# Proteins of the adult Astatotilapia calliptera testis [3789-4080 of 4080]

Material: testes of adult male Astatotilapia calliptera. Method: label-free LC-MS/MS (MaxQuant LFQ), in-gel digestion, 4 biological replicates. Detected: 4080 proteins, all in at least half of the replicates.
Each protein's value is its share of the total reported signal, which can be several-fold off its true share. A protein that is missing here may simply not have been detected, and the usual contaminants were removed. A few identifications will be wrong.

atp5if1a (ATP synthase inhibitory fac): 6.3 ppm, seen in 2 of 4; aglb (amylo-alpha-1, 6-glucosidase,): 6.3 ppm, seen in 2 of 4; ptbp2b (polypyrimidine tract binding pr): 6.3 ppm, seen in 3 of 4; zgc:154046 (carnitine O-acetyltransf): 6.3 ppm, seen in 2 of 4; si:dkey-240h12.4 (death-associated pr): 6.3 ppm, seen in 2 of 4; ENSACLP00000014699.1 (tectonic family member 3): 6.2 ppm; efr3bb (protein EFR3 homolog B): 6.2 ppm, seen in 2 of 4; arfip2a (arfaptin-2-like): 6.2 ppm, seen in 2 of 4; apoea (apolipoprotein Eb-like): 6.2 ppm, seen in 2 of 4; pigq (phosphatidylinositol glycan ancho): 6.1 ppm, seen in 3 of 4; olfml2a (olfactomedin like 2A): 6.1 ppm, seen in 2 of 4; ENSACLP00000010561.1: 6.1 ppm, seen in 2 of 4; mvda (mevalonate diphosphate decarboxy): 6.1 ppm, seen in 2 of 4; sacm1lb (phosphatidylinositide phosphat): 6.1 ppm, seen in 2 of 4; wfs1a (wolframin-like): 6.1 ppm, seen in 2 of 4; ccdc47 (coiled-coil domain containing 4): 6.1 ppm, seen in 2 of 4; mrc1b (macrophage mannose receptor 1-): 6.1 ppm, seen in 3 of 4; ENSACLP00000009504.1 (mucosal pentraxin-like): 6.1 ppm, seen in 2 of 4; dgcr6 (protein DGCR6-like): 6.1 ppm, seen in 3 of 4; ARPP19 (cAMP-regulated phosphoprotein): 6 ppm, seen in 2 of 4; tmem209 (transmembrane protein 209): 6 ppm, seen in 3 of 4; rab35b (RAB35, member RAS oncogene fami): 6 ppm, seen in 2 of 4; ENSACLP00000005470.1 (G-rich RNA sequence binding factor 1): 5.9 ppm, seen in 2 of 4; hcls1 (src substrate cortactin-like): 5.9 ppm, seen in 2 of 4; pecam1 (platelet endothelial cell adh): 5.9 ppm, seen in 2 of 4; dpy30 (dpy-30 histone methyltransferase c): 5.9 ppm, seen in 3 of 4; pde6d (phosphodiesterase 6D): 5.9 ppm, seen in 2 of 4; TRAPPC9 (trafficking protein particle): 5.9 ppm, seen in 2 of 4.
fxr2 (fragile X mental retardation synd): 5.9 ppm, seen in 2 of 4; pole3 (DNA polymerase epsilon 3, access): 5.8 ppm, seen in 2 of 4; rfx1a (regulatory factor X, 1a (influ): 5.8 ppm, seen in 2 of 4; cbl (Cbl proto-oncogene): 5.8 ppm; phkb (phosphorylase kinase regulatory): 5.8 ppm, seen in 2 of 4; ppp3ca (serine/threonine-protein pho): 5.7 ppm, seen in 2 of 4; abcc4 (multidrug resistance-associate): 5.7 ppm, seen in 2 of 4; rnaseh2c (ribonuclease H2 subunit C): 5.7 ppm, seen in 3 of 4; scai (suppressor of cancer cell invasio): 5.7 ppm, seen in 2 of 4; trim33 (tripartite motif containing 3): 5.6 ppm, seen in 3 of 4; tctex1d2 (Tctex1 domain containing 2): 5.6 ppm, seen in 2 of 4; cib1 (calcium and integrin binding 1 (): 5.6 ppm, seen in 2 of 4; ENSACLP00000017245.1: 5.6 ppm, seen in 2 of 4; abcc3 (canalicular multispecific orga): 5.6 ppm, seen in 2 of 4; top2a (DNA topoisomerase II alpha): 5.5 ppm, seen in 2 of 4; nifk (MKI67 FHA domain-interacting n): 5.5 ppm, seen in 2 of 4; gorasp1a (Golgi reassembly-stacking): 5.5 ppm, seen in 2 of 4; slain2 (SLAIN motif family member 2): 5.5 ppm, seen in 2 of 4; smpdl3b (sphingomyelin phosphodiester): 5.5 ppm, seen in 2 of 4; ENSACLP00000026023.1 (WW domain binding protein 11): 5.5 ppm, seen in 2 of 4; dnajc9 (DnaJ heat shock protein fami): 5.5 ppm, seen in 2 of 4; b9d1 (B9 domain containing 1): 5.5 ppm, seen in 2 of 4; nedd4a (NEDD4 E3 ubiquitin protein lig): 5.4 ppm, seen in 3 of 4; enpp1 (ectonucleotide pyrophosphatas): 5.4 ppm, seen in 2 of 4; wdr45 (WD repeat domain 45): 5.4 ppm, seen in 2 of 4; PKP1 (plakophilin 1): 5.3 ppm, seen in 2 of 4; cetn4 (caltractin): 5.3 ppm, seen in 2 of 4; ENSACLP00000010279.1 (alpha-synuclein-like): 5.3 ppm, seen in 2 of 4.
hoga1 (4-hydroxy-2-oxoglutarate aldol): 5.3 ppm, seen in 2 of 4; ccdc126 (coiled-coil domain containin): 5.3 ppm; gar1 (GAR1 ribonucleoprotein): 5.3 ppm, seen in 2 of 4; thg1l (tRNA-histidine guanylyltransfer): 5.3 ppm, seen in 2 of 4; si:dkey-165n16.1 (thiosulfate sulfur): 5.2 ppm, seen in 2 of 4; stat2 (signal transducer and activator): 5.2 ppm, seen in 2 of 4; ENSACLP00000018642.1 (uncharacterized LOC113029395): 5.2 ppm, seen in 2 of 4; cetp (cholesteryl ester transfer protei): 5.2 ppm, seen in 2 of 4; ENSACLP00000009525.1 (thyroid receptor-interacting protein 6-like): 5.2 ppm, seen in 3 of 4; PACS1 (phosphofurin acidic cluster so): 5.2 ppm, seen in 2 of 4; ENSACLP00000018662.1: 5.2 ppm, seen in 3 of 4; ENSACLP00000002313.1 (acyl-CoA dehydrogenase family member 11-like): 5.2 ppm, seen in 2 of 4; mlycd (malonyl-CoA decarboxylase): 5.2 ppm, seen in 2 of 4; sez6a (seizure protein 6 homolog): 5.1 ppm, seen in 3 of 4; polr2i (RNA polymerase II subunit I): 5.1 ppm, seen in 2 of 4; lamb1a (laminin subunit beta-1-like): 5.1 ppm, seen in 2 of 4; slc25a15b (mitochondrial ornithine tr): 5.1 ppm, seen in 2 of 4; KHDRBS3 (KH RNA binding domain conta): 5.1 ppm, seen in 2 of 4; rpz2 (uncharacterized LOC113015356): 5.1 ppm, seen in 2 of 4; mpzl2b (myelin protein zero-like prot): 5.1 ppm, seen in 2 of 4; luc7l3 (LUC7 like 3 pre-mRNA splicing): 5.1 ppm, seen in 2 of 4; pclaf (PCNA clamp associated factor): 5.1 ppm, seen in 2 of 4; ITGA7 (integrin subunit alpha 7): 5.1 ppm, seen in 2 of 4; pom121 (nuclear envelope pore membra): 5.1 ppm, seen in 3 of 4; csde1 (cold shock domain containing): 5 ppm, seen in 2 of 4; atp11c (ATPase phospholipid transporti): 5 ppm, seen in 2 of 4; ENSACLP00000015121.1 (high-affinity choline transporter 1-like): 5 ppm, seen in 2 of 4; git1: 5 ppm, seen in 2 of 4.
sntb2 (syntrophin beta 2): 5 ppm, seen in 2 of 4; tmod2 (tropomodulin-3-like): 5 ppm, seen in 2 of 4; CCNB1IP1 (cyclin B1 interacting prote): 5 ppm, seen in 2 of 4; acmsd (aminocarboxymuconate semialde): 5 ppm, seen in 3 of 4; DYNC1I1 (dynein cytoplasmic 1 interme): 5 ppm, seen in 2 of 4; psd2 (pleckstrin and Sec7 domain cont): 5 ppm, seen in 3 of 4; MID1IP1 (MID1 interacting protein 1b): 4.9 ppm, seen in 2 of 4; cnep1r1 (CTD nuclear envelope phospha): 4.9 ppm, seen in 2 of 4; nsmce4a (NSE4 homolog A, SMC5-SMC6 comp): 4.9 ppm, seen in 2 of 4; ENSACLP00000037671.1 (high mobility group nucleosomal binding domain 3): 4.9 ppm; dag1 (dystroglycan 1): 4.9 ppm, seen in 2 of 4; ogna (mimecan-like): 4.8 ppm, seen in 2 of 4; ENSACLP00000023304.1: 4.8 ppm, seen in 3 of 4; ENSACLP00000015406.1: 4.8 ppm, seen in 3 of 4; xpot (exportin for tRNA): 4.8 ppm, seen in 3 of 4; edem3 (ER degradation-enhancing alph): 4.8 ppm, seen in 2 of 4; tia1 (TIA1 cytotoxic granule-associate): 4.8 ppm, seen in 2 of 4; lars2 (leucyl-tRNA synthetase 2, mitoch): 4.8 ppm, seen in 2 of 4; nudt1 (nudix hydrolase 1): 4.8 ppm, seen in 2 of 4; sypl1 (synaptophysin-like 1): 4.7 ppm, seen in 2 of 4; CHMP4B (charged multivesicular body pr): 4.7 ppm, seen in 2 of 4; ufsp2 (UFM1 specific peptidase 2): 4.7 ppm, seen in 2 of 4; PNMT (phenylethanolamine N-methyltrans): 4.7 ppm, seen in 3 of 4; rap2b (RAP2B, member of RAS oncogene): 4.7 ppm, seen in 2 of 4; dpagt1 (dolichyl-phosphate N-acetylgl): 4.7 ppm, seen in 2 of 4; ccdc115 (coiled-coil domain containin): 4.7 ppm, seen in 2 of 4; C6orf120 (chromosome 6 open reading f): 4.6 ppm, seen in 2 of 4; zgc:194242 (uncharacterized methyltr): 4.6 ppm, seen in 2 of 4.
si:ch211-132g1.7 (prostaglandin F2 re): 4.6 ppm, seen in 2 of 4; nat16 (N-acetyltransferase 16 (putative): 4.6 ppm, seen in 2 of 4; ccdc92 (coiled-coil domain containing): 4.6 ppm, seen in 2 of 4; tubgcp4 (tubulin, gamma complex associa): 4.6 ppm, seen in 2 of 4; si:ch73-263o4.3: 4.6 ppm, seen in 2 of 4; armc1 (armadillo repeat containing 1): 4.5 ppm, seen in 2 of 4; zgc:112496 (uncharacterized LOC113028): 4.5 ppm, seen in 2 of 4; matr3l1.1 (matrin 3-like 1.1): 4.5 ppm, seen in 2 of 4; lnpk (endoplasmic reticulum junction): 4.5 ppm, seen in 2 of 4; cyp3a65 (cytochrome P450 3A40): 4.5 ppm, seen in 2 of 4; slka (STE20 like kinase): 4.5 ppm, seen in 3 of 4; ENSACLP00000033118.1: 4.4 ppm, seen in 2 of 4; mepce (7SK snRNA methylphosphate capp): 4.4 ppm, seen in 2 of 4; dkc1 (dyskeratosis congenita 1, dysker): 4.4 ppm, seen in 2 of 4; ppp6r2b (protein phosphatase 6 regula): 4.4 ppm, seen in 3 of 4; gas8 (dynein regulatory complex subunit 4): 4.4 ppm, seen in 2 of 4; tmub1 (transmembrane and ubiquitin like d): 4.4 ppm, seen in 2 of 4; rdh10a (retinol dehydrogenase 10): 4.3 ppm, seen in 2 of 4; vps51 (VPS51 subunit of GARP complex): 4.3 ppm, seen in 2 of 4; MYO1D (myosin ID): 4.3 ppm, seen in 2 of 4; ENSACLP00000036800.1 (nitric oxide synthase 1 (neuronal) adaptor protei): 4.3 ppm, seen in 3 of 4; ptena (phosphatidylinositol 3,4,5-tri): 4.3 ppm, seen in 2 of 4; thoc3 (THO complex 3): 4.3 ppm, seen in 2 of 4; pdia8 (protein disulfide-isomerase A): 4.3 ppm, seen in 2 of 4; ENSACLP00000006428.1 (granzyme B-like): 4.2 ppm, seen in 2 of 4; ENSACLP00000040047.1: 4.2 ppm, seen in 2 of 4; fggy (FGGY carbohydrate kinase domain): 4.2 ppm, seen in 2 of 4; crtap (cartilage associated protein): 4.2 ppm, seen in 2 of 4.
gskip (GSK3B interacting protein): 4.1 ppm, seen in 2 of 4; lactb (lactamase, beta): 4.1 ppm, seen in 2 of 4; kank2 (KN motif and ankyrin repeat do): 4.1 ppm, seen in 2 of 4; arhgap17b (rho GTPase-activating prote): 4.1 ppm, seen in 2 of 4; ENSACLP00000030937.1: 4.1 ppm, seen in 2 of 4; pik3r4 (phosphoinositide-3-kinase, r): 4.1 ppm, seen in 2 of 4; gmnn (geminin DNA replication inhibi): 4.1 ppm, seen in 2 of 4; cmpk2 (cytidine/uridine monophosphat): 4.1 ppm, seen in 2 of 4; trip10b (cdc42-interacting protein 4): 4.1 ppm, seen in 2 of 4; heatr3 (HEAT repeat containing 3): 4.1 ppm, seen in 2 of 4; haus7 (HAUS augmin like complex subun): 4 ppm, seen in 2 of 4; ctsf (cathepsin L-like): 4 ppm, seen in 2 of 4; ppfibp1a (liprin-beta-1-like): 4 ppm, seen in 2 of 4; mpped2a (metallophosphoesterase MPPED2): 4 ppm, seen in 2 of 4; zgc:172121 (homocysteine S-methyltra): 4 ppm, seen in 2 of 4; mob1bb (MOB kinase activator 1B): 4 ppm, seen in 2 of 4; rwdd (RWD domain containing 4): 4 ppm, seen in 2 of 4; ndufaf6 (NADH:ubiquinone oxidoreducta): 4 ppm, seen in 2 of 4; ano5a (anoctamin 5): 4 ppm, seen in 2 of 4; iqck (IQ motif containing K): 4 ppm, seen in 2 of 4; pycard (apoptosis-associated speck-li): 3.9 ppm, seen in 2 of 4; cmtr1 (cap methyltransferase 1): 3.9 ppm, seen in 2 of 4; tnc (tenascin-like): 3.9 ppm, seen in 2 of 4; nrf1 (nuclear respiratory factor 1): 3.9 ppm, seen in 2 of 4; si:dkey-19b23.12 (si:dkey-19b23.12): 3.9 ppm, seen in 2 of 4; pdf (peptide deformylase, mitochondrial): 3.9 ppm, seen in 2 of 4; znf346 (zinc finger protein 346): 3.9 ppm, seen in 2 of 4; surf2 (surfeit 2): 3.9 ppm, seen in 2 of 4.
commd9 (COMM domain containing 9): 3.9 ppm, seen in 2 of 4; ENSACLP00000008456.1 (heterogeneous nuclear ribonucleoprotein C): 3.9 ppm, seen in 2 of 4; cnpy3 (canopy FGF signaling regulator): 3.8 ppm, seen in 2 of 4; pnn (pinin, desmosome associated prot): 3.8 ppm, seen in 3 of 4; ENSACLP00000014947.1 (apoptosis regulator BAX-like): 3.8 ppm, seen in 2 of 4; polr2c (RNA polymerase II subunit C): 3.8 ppm, seen in 2 of 4; flad1 (flavin adenine dinucleotide sy): 3.8 ppm, seen in 2 of 4; ENSACLP00000018588.1: 3.8 ppm, seen in 3 of 4; ENSACLP00000001879.1 (dynein regulatory complex subunit 2-like): 3.7 ppm, seen in 2 of 4; d2hgdh (D-2-hydroxyglutarate dehydrog): 3.7 ppm, seen in 2 of 4; gys1 (glycogen synthase 1): 3.7 ppm, seen in 2 of 4; hykk.1 (hydroxylysine kinase): 3.7 ppm, seen in 2 of 4; map1sa (microtubule associated protein): 3.7 ppm, seen in 2 of 4; synrg (synergin gamma): 3.7 ppm, seen in 2 of 4; si:dkeyp-69e1.8 (si:dkeyp-69e1.8): 3.7 ppm, seen in 2 of 4; gpd1b (glycerol-3-phosphate dehydrogenas): 3.7 ppm, seen in 2 of 4; ube2f (ubiquitin conjugating enzyme E): 3.7 ppm, seen in 2 of 4; ENSACLP00000036645.1: 3.7 ppm, seen in 2 of 4; ENSACLP00000035334.1 (proteasome assembly chaperone 4): 3.7 ppm, seen in 2 of 4; ska2 (spindle and kinetochore associated): 3.7 ppm, seen in 2 of 4; stx16 (syntaxin 16): 3.6 ppm, seen in 2 of 4; YTHDC2 (YTH domain containing 2): 3.6 ppm, seen in 2 of 4; slc8a1a (solute carrier family 8 member 1a): 3.6 ppm, seen in 2 of 4; ENSACLP00000019473.1 (family with sequence similarity 98 member A): 3.6 ppm, seen in 2 of 4; antxr2a (ANTXR cell adhesion molecul): 3.6 ppm, seen in 2 of 4; ube4a (ubiquitination factor E4A): 3.6 ppm, seen in 2 of 4; thap12b (52 kDa repressor of the inhi): 3.6 ppm, seen in 2 of 4; prim2 (DNA primase subunit 2): 3.6 ppm, seen in 2 of 4.
ENSACLP00000033549.1: 3.5 ppm, seen in 3 of 4; rbm39b (RNA-binding protein 39-like): 3.5 ppm, seen in 2 of 4; txnl4b (thioredoxin like 4B): 3.5 ppm, seen in 2 of 4; ENSACLP00000003015.1 (steroid receptor RNA activator 1): 3.5 ppm, seen in 2 of 4; gga3a (ADP-ribosylation factor-binding): 3.5 ppm, seen in 2 of 4; prkag1 (protein kinase AMP-activated n): 3.4 ppm, seen in 2 of 4; tlcd3bb (protein FAM57B-like): 3.4 ppm, seen in 2 of 4; tbc1d1 (TBC1 domain family member 1): 3.4 ppm, seen in 2 of 4; tomm5 (translocase of outer mitochond): 3.4 ppm, seen in 2 of 4; mthfsd (methenyltetrahydrofolate synth): 3.4 ppm, seen in 3 of 4; GPR89B (Golgi pH regulator): 3.4 ppm, seen in 2 of 4; si:ch73-173p19.1 (uncharacterized LOC): 3.4 ppm, seen in 2 of 4; nudcd2 (NudC domain containing 2): 3.4 ppm, seen in 2 of 4; pip5k1ab (phosphatidylinositol 4-phos): 3.4 ppm, seen in 2 of 4; degs1 (delta 4-desaturase, sphingolip): 3.4 ppm, seen in 2 of 4; crtac1a (cartilage acidic protein 1-l): 3.4 ppm, seen in 2 of 4; abcf1 (ATP-binding cassette, sub-fami): 3.4 ppm, seen in 2 of 4; soul5 (heme-binding protein 2-like): 3.3 ppm, seen in 2 of 4; mrto4 (MRT4 homolog, ribosome maturat): 3.3 ppm, seen in 2 of 4; rela (v-rel avian reticuloendotheliosis): 3.3 ppm, seen in 2 of 4; top2b (DNA topoisomerase II beta): 3.3 ppm, seen in 2 of 4; ENSACLP00000029270.1: 3.3 ppm, seen in 2 of 4; plcd4b (phospholipase C delta 4): 3.3 ppm, seen in 2 of 4; kifbp (kinesin family binding protein): 3.3 ppm, seen in 2 of 4; ENSACLP00000026348.1: 3.3 ppm, seen in 2 of 4; tmem120a (transmembrane protein 120A-): 3.2 ppm, seen in 2 of 4; ift88 (intraflagellar transport 88 hom): 3.2 ppm, seen in 2 of 4; smarce1 (SWI/SNF-related matrix-assoc): 3.1 ppm, seen in 2 of 4.
si:dkey-32e23.4 (dynamin-1-like prote): 3.1 ppm, seen in 2 of 4; alg12 (ALG12 alpha-1,6-mannosyltransf): 3.1 ppm, seen in 2 of 4; rtf2 (replication termination factor 2): 3.1 ppm, seen in 2 of 4; ENSACLP00000001429.1 (interleukin 16): 3.1 ppm, seen in 2 of 4; dctn1b (dynactin 1b): 3.1 ppm, seen in 2 of 4; mitd1 (microtubule interacting and tr): 3.1 ppm, seen in 2 of 4; mettl2a (methyltransferase-like protein): 3 ppm, seen in 2 of 4; CPEB4 (cytoplasmic polyadenylation el): 3 ppm, seen in 2 of 4; bysl (bystin like): 3 ppm, seen in 2 of 4; ENSACLP00000020335.1: 3 ppm, seen in 2 of 4; zgc:162613 (chromosome 4 C16orf58 homol): 3 ppm, seen in 2 of 4; cgnl1 (cingulin like 1): 3 ppm, seen in 2 of 4; ENSACLP00000030722.1 (coiled-coil domain-containing protein 42 homolog): 3 ppm, seen in 2 of 4; znrf2b (zinc and ring finger 2): 3 ppm, seen in 2 of 4; ENSACLP00000015824.1 (R3H domain and coiled-coil containing 1): 3 ppm, seen in 2 of 4; slc26a2 (solute carrier family 26 mem): 3 ppm, seen in 2 of 4; fxr1 (fragile X mental retardation, aut): 3 ppm, seen in 2 of 4; slco2b1 (solute carrier organic anion): 2.9 ppm, seen in 2 of 4; MX1 (interferon-induced GTP-binding pr): 2.9 ppm, seen in 2 of 4; ube4b (ubiquitination factor E4B, UF): 2.9 ppm, seen in 2 of 4; dnph1 (2-deoxynucleoside 5-phospha): 2.9 ppm, seen in 2 of 4; hdac1 (probable histone deacetylase 1-): 2.9 ppm, seen in 2 of 4; yipf1 (Yip1 domain family member 1): 2.9 ppm, seen in 2 of 4; dus1l (dihydrouridine synthase 1 like): 2.8 ppm, seen in 2 of 4; daglb (diacylglycerol lipase beta): 2.8 ppm, seen in 2 of 4; odr4 (odr-4 GPCR localization factor): 2.7 ppm, seen in 2 of 4; ENSACLP00000028768.1: 2.7 ppm, seen in 3 of 4; ireb2 (iron responsive element bindin): 2.7 ppm, seen in 2 of 4.
ankha (ANKH inorganic pyrophosphate t): 2.7 ppm, seen in 2 of 4; micu2 (mitochondrial calcium uptake 2): 2.7 ppm, seen in 2 of 4; nusap1 (nucleolar and spindle associa): 2.6 ppm, seen in 2 of 4; ints5 (integrator complex subunit 5): 2.6 ppm, seen in 2 of 4; galnt7 (polypeptide N-acetylgalactosam): 2.6 ppm, seen in 2 of 4; alg1 (ALG1 chitobiosyldiphosphodolichol): 2.6 ppm, seen in 2 of 4; si:ch1073-280e3.1 (complement C2-like): 2.6 ppm, seen in 2 of 4; pex13 (peroxisomal biogenesis factor 1): 2.6 ppm, seen in 2 of 4; si:ch73-174h16.4 (leucine-rich repeat): 2.6 ppm, seen in 2 of 4; ENSACLP00000024829.1 (calpain-5-like): 2.6 ppm, seen in 2 of 4; enpp4 (ectonucleotide pyrophosphatase): 2.5 ppm, seen in 2 of 4; SLC25A29 (solute carrier family 25 m): 2.4 ppm, seen in 2 of 4; nrcama (neuronal cell adhesion molec): 2.4 ppm, seen in 2 of 4; usp8 (ubiquitin specific peptidase 8): 2.4 ppm, seen in 2 of 4; ENSACLP00000033384.1 (adaptin ear-binding coat-associated protein 1-l): 2.4 ppm, seen in 2 of 4; med23 (mediator complex subunit 23): 2.4 ppm, seen in 2 of 4; nelfa (negative elongation factor comp): 2.4 ppm, seen in 2 of 4; anapc5 (anaphase promoting complex su): 2.3 ppm, seen in 2 of 4; FBN1 (fibrillin 1): 2.3 ppm, seen in 3 of 4; c1qtnf5 (C1q and TNF related 5): 2.2 ppm, seen in 2 of 4; ENSACLP00000025665.1: 2.2 ppm, seen in 2 of 4; tex11 (testis expressed 11): 2.2 ppm, seen in 2 of 4; svild (supervillin-like): 2.1 ppm, seen in 2 of 4; zgc:153681: 2.1 ppm, seen in 2 of 4; dennd4c (DENN/MADD domain containing 4): 2 ppm, seen in 2 of 4; atf7ip (activating transcription facto): 2 ppm, seen in 2 of 4; dspa (desmoplakin): 1.9 ppm, seen in 2 of 4; ENSACLP00000010226.1: 1.9 ppm, seen in 2 of 4.
ENSACLP00000022528.1 (UTP18 small subunit processome component): 1.9 ppm, seen in 2 of 4; ENSACLP00000014910.1: 1.8 ppm, seen in 2 of 4; mtmr7a (myotubularin related protein): 1.8 ppm, seen in 2 of 4; wdr81 (WD repeat domain 81): 1.8 ppm, seen in 2 of 4; ints10 (integrator complex subunit 10): 1.8 ppm, seen in 2 of 4; mgat5 (alpha-1,6-mannosylglycoprotei): 1.8 ppm, seen in 2 of 4; pacs2 (phosphofurin acidic cluster so): 1.7 ppm, seen in 2 of 4; mms19 (MMS19 homolog, cytosolic iron-s): 1.7 ppm, seen in 2 of 4; cdc40 (cell division cycle 40): 1.6 ppm, seen in 2 of 4; cog1 (component of oligomeric golgi co): 1.5 ppm, seen in 2 of 4; ENSACLP00000039641.1 (uncharacterized LOC113030498): 1.4 ppm, seen in 2 of 4; cavin4b (caveolae-associated protein 4): 1 ppm, seen in 2 of 4.